Chlorocebus sabaeus ALG5 dolichyl-phosphate beta-glucosyltransferase (ALG5) [A0A0D9RZ51]

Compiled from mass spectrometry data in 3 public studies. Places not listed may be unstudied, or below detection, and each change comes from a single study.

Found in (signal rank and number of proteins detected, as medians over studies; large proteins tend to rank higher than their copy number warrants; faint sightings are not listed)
- COS-7 cells  #2400 of 7900 (1 study)
- Vero E6 cells (Chlorocebus sabaeus with Severe acute respiratory syndrome coronavirus 2)  #2500 of 4400 (1 study)
- Vero E6 cells  #2800 of 4000 (1 study)